GPX3 Glutathione peroxidase, Cavia porcellus

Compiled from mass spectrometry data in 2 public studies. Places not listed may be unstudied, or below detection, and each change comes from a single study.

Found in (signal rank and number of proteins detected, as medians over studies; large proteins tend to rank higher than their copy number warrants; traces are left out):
• sclera; rank 570 of 6100 (1 study)
• choroid; rank 980 of 6700 (1 study)

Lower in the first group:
• left ventricle free wall of guinea pig hearts | aortic constriction plus isoproterenol heart failure vs sham control | 1.3× (n=4)